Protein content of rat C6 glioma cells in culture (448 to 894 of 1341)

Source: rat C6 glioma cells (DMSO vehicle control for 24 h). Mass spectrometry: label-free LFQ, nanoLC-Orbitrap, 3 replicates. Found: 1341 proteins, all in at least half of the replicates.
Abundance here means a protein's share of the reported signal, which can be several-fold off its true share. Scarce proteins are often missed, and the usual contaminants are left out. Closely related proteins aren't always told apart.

448. Arf5: 0.035%
449. Nes: 0.035%
450. Gdi1: 0.035%
451. Sec61a1: 0.035%
452. Rbbp7: 0.034%
453. Elavl1: 0.034%
454. Srsf2: 0.034%
455. Plaa: 0.034%
456. Rpl9: 0.034%
457. Chd5: 0.033%
458. Nap1l1: 0.033%
459. Aldh1a3: 0.033%
460. Lman1: 0.033%
461. Eif6: 0.033%
462. Idh3B: 0.033%
463. Psmd13: 0.033%
464. Ptpn11: 0.033%
465. Mpst: 0.033%
466. Kars1: 0.033%
467. Serbp1: 0.033%
468. Plod3: 0.033%
469. Acy1a/Acy1b: 0.033%
470. Acsl1: 0.032%
471. Rtn3: 0.032%
472. Dld: 0.032%
473. S100a11: 0.032%
474. Dctn2: 0.032%
475. Arpc1b: 0.032%
476. Rab2a: 0.032%
477. Myg1: 0.032%
478. Txnl1: 0.032%
479. Nsf: 0.032%
480. Asah1: 0.032%
481. Sec13: 0.032%
482. Tpp2: 0.031%
483. Eif3e: 0.031%
484. Pdlim5: 0.031%
485. Rab1A: 0.031%
486. Psme2: 0.031%
487. Prdx6: 0.031%
488. Erp29: 0.031%
489. Coro1b: 0.031%
490. Plcd1: 0.031%
491. Eif3g: 0.031%
492. Cav1: 0.031%
493. Arhgef2: 0.03%
494. Rps7: 0.03%
495. Pdlim4: 0.03%
496. Fh: 0.03%
497. Idh1: 0.03%
498. Mybbp1a: 0.03%
499. Pdhb: 0.03%
500. Hmgcs1: 0.029%
501. Tmem43: 0.029%
502. Psma4: 0.029%
503. Atp2b4: 0.029%
504. Ggt7: 0.029%
505. Bsg: 0.029%
506. Capn1: 0.029%
507. Atxn10: 0.029%
508. Ubqln1: 0.028%
509. Pitpna: 0.028%
510. Csnk2a1: 0.028%
511. S100a10: 0.028%
512. Rab5a: 0.028%
513. Rpl35: 0.028%
514. Arhgef1: 0.028%
515. Ssr4: 0.028%
516. Mthfd1: 0.027%
517. Plbd2: 0.027%
518. Pafah1b2: 0.027%
519. Tmed9: 0.027%
520. Pafah1b1: 0.027%
521. Nup93: 0.027%
522. Ptgs1: 0.027%
523. Prkar1a: 0.027%
524. Dynll1/Dynll2: 0.026%
525. Syncrip: 0.026%
526. Nasp: 0.026%
527. Prdx3: 0.026%
528. Smc1a: 0.026%
529. Psmb4: 0.026%
530. Rpl27: 0.026%
531. Arl8b: 0.026%
532. Por: 0.026%
533. Ndufs1: 0.026%
534. Acsl4: 0.026%
535. Camk2d: 0.026%
536. Cyp51a1: 0.026%
537. Rock2: 0.026%
538. Psmb3: 0.025%
539. Sec11a: 0.025%
540. Mvp: 0.025%
541. Ddx1: 0.025%
542. Rpl36: 0.025%
543. Ehd3: 0.025%
544. Naga: 0.025%
545. Aarsd1: 0.025%
546. Mapk1: 0.025%
547. Tpt1: 0.025%
548. Aacs: 0.025%
549. Rpl24: 0.024%
550. Pdcd6ip: 0.024%
551. Nudcd2: 0.024%
552. Glod4: 0.024%
553. Atp5pb: 0.024%
554. Prkcd: 0.024%
555. Ccdc22: 0.024%
556. Ssb: 0.024%
557. Cat: 0.024%
558. Pgam5: 0.024%
559. Vat1: 0.024%
560. Adrm1: 0.024%
561. Cox5a: 0.024%, seen in 2 of 3
562. Plod1: 0.024%
563. Fxr1: 0.024%
564. Plod2: 0.024%
565. Atp1b3: 0.024%
566. Arf4: 0.023%, seen in 2 of 3
567. M6pr: 0.023%
568. Cnp: 0.023%
569. Ca3: 0.023%
570. Ruvbl1: 0.023%
571. Tor1aip1: 0.023%
572. Pcolce: 0.023%
573. Ddah1: 0.023%
574. Ldlr: 0.023%
575. Emc2: 0.023%
576. Crk: 0.023%
577. Cnbp: 0.023%
578. Eci1: 0.023%
579. Eno2: 0.023%
580. Atp5po: 0.023%
581. Eif3i: 0.023%
582. Cdc37: 0.023%
583. Dpp3: 0.023%
584. Stoml2: 0.023%
585. Sparc: 0.023%
586. Park7: 0.023%
587. Rnpep: 0.023%
588. Aprt: 0.022%
589. Psmc4: 0.022%
590. Cpne1: 0.022%
591. Hexa: 0.022%
592. Acaca: 0.022%
593. Lrrfip1: 0.022%
594. Lgmn: 0.022%
595. Sh3glb1: 0.022%
596. Rab21: 0.022%
597. Slc7a5: 0.022%
598. Ppp2r2a: 0.022%
599. Ccdc47: 0.022%
600. Nudc: 0.021%
601. Pld3: 0.021%
602. Hsd17b12: 0.021%
603. Prps1: 0.021%
604. Hmgb1: 0.021%
605. Tubb2a: 0.021%
606. Cast: 0.021%
607. Prep: 0.021%
608. Xpo1: 0.021%
609. Itgb1: 0.021%
610. Septin8: 0.021%
611. Igfbp5: 0.021%
612. Asns: 0.021%
613. Rab14: 0.021%
614. Acadm: 0.021%
615. Map1a: 0.021%
616. Myo1b: 0.021%
617. Lta4h: 0.021%
618. Sfxn1: 0.021%
619. Immt: 0.021%
620. Uqcrc2: 0.021%
621. Ube2z: 0.021%
622. P16391 RT1 class I histocompatibility antigen, AA alpha chain: 0.021%
623. Txndc12: 0.02%, seen in 2 of 3
624. Ak2: 0.02%
625. Ilf3: 0.02%
626. Erap1: 0.02%
627. Rpl27a: 0.02%
628. Nudt21: 0.02%
629. P4ha1: 0.02%
630. Tpm1: 0.02%
631. Jpt1: 0.02%
632. Mvd: 0.02%
633. Rpl23a: 0.02%
634. Serpine2: 0.02%
635. Yars1: 0.02%
636. Abcf1: 0.02%
637. Marcks: 0.02%
638. Puf60: 0.02%
639. Dhfr: 0.02%
640. Nmt1: 0.02%
641. Twf1: 0.02%
642. Mlec: 0.02%
643. Hprt1: 0.02%
644. Flot1: 0.019%
645. Gnas: 0.019%
646. Snx1: 0.019%
647. Atp5f1c: 0.019%
648. Map1s: 0.019%
649. Arfgap2: 0.019%
650. Cttn: 0.019%
651. Cmpk1: 0.019%
652. Nucb2: 0.019%
653. Ak4: 0.019%
654. Tubb3: 0.019%
655. Xpnpep1: 0.019%
656. Tmed10: 0.018%
657. Mcm6: 0.018%
658. Dek: 0.018%
659. Skp1: 0.018%
660. Atp6v1e1: 0.018%
661. Sdhb: 0.018%
662. Hexb: 0.018%
663. Uchl3: 0.018%
664. Stx4: 0.018%
665. Hnrnpc: 0.017%
666. Ssbp1: 0.017%
667. Gnai3: 0.017%
668. Aip: 0.017%
669. Stxbp1: 0.017%
670. Pycr3: 0.017%
671. Psph: 0.017%
672. Psmb8: 0.017%
673. Ppp2r1b: 0.017%
674. Idh3g: 0.017%
675. Atp5f1d: 0.017%, seen in 2 of 3
676. Dnmt1: 0.017%
677. Etf1: 0.017%
678. Gpd2: 0.017%
679. Tpd52l2: 0.017%
680. Nampt: 0.016%
681. Ero1a: 0.016%
682. Slc3a2: 0.016%
683. Cycs: 0.016%
684. Dut: 0.016%
685. Txnrd1: 0.016%
686. Itpr3: 0.016%
687. Kif2a: 0.016%
688. Gps1: 0.016%
689. Pycr2: 0.016%
690. Poglut3: 0.016%
691. Prim2: 0.016%, seen in 2 of 3
692. Edc4: 0.016%
693. Nsdhl: 0.016%
694. Ikbip: 0.016%
695. Ctsl: 0.016%
696. P3h4: 0.016%
697. Ctnnb1: 0.016%
698. Cacybp: 0.016%
699. Smu1: 0.016%
700. Uqcrh: 0.016%
701. Efhd2: 0.016%
702. Rpl11: 0.016%
703. Lamp1: 0.015%
704. Hspe1: 0.015%
705. Pak2: 0.015%
706. Anxa8: 0.015%
707. Psmd9: 0.015%
708. Tm9sf2: 0.015%
709. Tcea1: 0.015%
710. Myo1d: 0.015%
711. Acadvl: 0.015%
712. Snap23: 0.015%
713. Ppp1r7: 0.015%
714. Ndufa9: 0.015%
715. Ugt1a7: 0.015%
716. Add1: 0.015%
717. Map2: 0.015%
718. Psma7: 0.015%
719. Nup35: 0.015%
720. Pepd: 0.015%
721. Dlat: 0.015%
722. Rpl23: 0.015%
723. Fbl: 0.015%
724. Ola1: 0.015%, seen in 2 of 3
725. Lrpap1: 0.014%
726. Atp6v0a1: 0.014%
727. Vps26a: 0.014%
728. Gnaq: 0.014%
729. Cyb5b: 0.014%
730. Vps28: 0.014%
731. Gmps: 0.014%
732. Pgrmc2: 0.014%
733. Rtcb: 0.014%
734. Srsf5: 0.014%
735. Cops3: 0.014%
736. Ehd1: 0.014%
737. Vcan: 0.014%
738. Gna13: 0.014%
739. Hint1: 0.014%
740. Nagk: 0.014%
741. Tmed2: 0.014%
742. Caprin1: 0.014%
743. Rpl28: 0.014%, seen in 2 of 3
744. Gnl1: 0.014%
745. Cox4i1: 0.014%
746. Acads: 0.013%
747. Sae1: 0.013%
748. Csde1: 0.013%
749. Pcyt2: 0.013%
750. P3h1: 0.013%
751. Thrap3: 0.013%
752. Ctsd: 0.013%, seen in 2 of 3
753. Pla2g4a: 0.013%
754. Nrdc: 0.013%
755. Farsa: 0.013%
756. Prrc1: 0.013%
757. Pfkm: 0.013%
758. Smarca4: 0.013%
759. Carhsp1: 0.013%
760. Pter: 0.013%
761. Gale: 0.013%
762. Mogs: 0.013%
763. Stx12: 0.013%
764. Ca5b: 0.013%
765. Hat1: 0.013%, seen in 2 of 3
766. Sord: 0.013%
767. Rras: 0.013%
768. Uqcrq: 0.013%
769. Psmb10: 0.013%
770. Tsg101: 0.013%
771. Ppp3cb: 0.012%
772. Rap1b: 0.012%
773. Grb2: 0.012%
774. Akr7a2: 0.012%
775. Macf1: 0.012%
776. Apex1: 0.012%
777. Ccs: 0.012%, seen in 2 of 3
778. Rab8b: 0.012%
779. Rbmx: 0.012%
780. Cux1: 0.012%
781. Memo1: 0.012%
782. Map2k2: 0.012%
783. Ampd2: 0.012%
784. Prdx5: 0.012%
785. Sub1: 0.012%
786. Pacsin2: 0.012%
787. Gmfb: 0.012%
788. Tm9sf4: 0.012%
789. Gstm5: 0.012%
790. Nckap1: 0.012%
791. Ndufv2: 0.012%
792. Fkbp9: 0.012%
793. Pdap1: 0.012%
794. Sbds: 0.012%
795. Pir: 0.012%
796. Srprb: 0.012%
797. Ubxn1: 0.012%
798. Wdr77: 0.012%
799. Cwc15: 0.012%
800. Hdgf: 0.012%
801. Hexim1: 0.012%
802. Gnao1: 0.012%
803. Parva: 0.012%
804. Trip12: 0.012%
805. Ptpn1: 0.012%
806. Ggt1: 0.012%
807. Sod3: 0.012%, seen in 2 of 3
808. Lpp: 0.012%
809. Cdc42: 0.012%
810. Lnpep: 0.012%
811. Dnaja1: 0.012%
812. Hnrnpd: 0.012%
813. Scarb2: 0.012%
814. Arfgap3: 0.012%
815. Ppp1r12a: 0.011%
816. Lss: 0.011%, seen in 2 of 3
817. Lmf2: 0.011%
818. Pc: 0.011%
819. Pdlim7: 0.011%
820. Elp1: 0.011%
821. Atad3a: 0.011%
822. Ppp4r1: 0.011%
823. Sptbn2: 0.011%
824. Bax: 0.011%
825. Etfa: 0.011%
826. Dnajc10: 0.011%
827. Sh3glb2: 0.011%
828. Fuca1: 0.011%
829. Acat1: 0.011%
830. Cltb: 0.011%, seen in 2 of 3
831. Mccc2: 0.011%
832. Aco1: 0.011%
833. Rrm2: 0.011%
834. Yif1b: 0.011%
835. Top1: 0.011%
836. Rraga/RragB: 0.011%
837. Timm8a: 0.011%
838. Tubg1: 0.011%
839. Acp1: 0.011%, seen in 2 of 3
840. Ide: 0.011%
841. Cops2: 0.011%
842. Arpc5: 0.011%
843. Ddx21: 0.011%
844. Ncln: 0.011%
845. Arf6: 0.011%
846. Osgep: 0.011%
847. Ankh: 0.011%, seen in 2 of 3
848. Pds5b: 0.011%
849. Stim1: 0.011%
850. Chp1: 0.011%
851. Ogt: 0.01%
852. Abhd14b: 0.01%
853. Tomm22: 0.01%
854. Eif5: 0.01%
855. Shc1: 0.01%
856. Rilpl1: 0.01%
857. Dkc1: 0.01%
858. Galnt7: 0.01%, seen in 2 of 3
859. Opa1: 0.01%
860. Pafah1b3: 0.01%
861. Dnaja2: 0.01%
862. Hdgfl2: 0.01%
863. Qki: 0.01%
864. Rasa1: 0.01%
865. Sarnp: 0.01%
866. Zc3hav1: 0.01%
867. Ddx46: 0.01%
868. Git1: 0.01%
869. Mta1: 0.01%
870. Fen1: 0.01%
871. Urod: 0.0099%
872. Fam162a: 0.0099%
873. Ccdc43: 0.0098%
874. Cd9: 0.0098%, seen in 2 of 3
875. Fis1: 0.0098%
876. Ermp1: 0.0097%, seen in 2 of 3
877. Chordc1: 0.0097%
878. Pspc1: 0.0097%
879. Fstl1: 0.0097%
880. Spr: 0.0097%
881. Fam136a: 0.0095%
882. H1-5: 0.0095%, seen in 2 of 3
883. Ybx3: 0.0095%
884. Actr1a: 0.0095%
885. Ncam1: 0.0095%
886. Sgta: 0.0094%
887. Tmem33: 0.0094%
888. Cops4: 0.0093%
889. Picalm: 0.0093%
890. Rpl17: 0.0093%
891. Nup155: 0.0093%
892. Hpcal1: 0.0092%
893. Acbd3: 0.0092%
894. Snapin: 0.0091%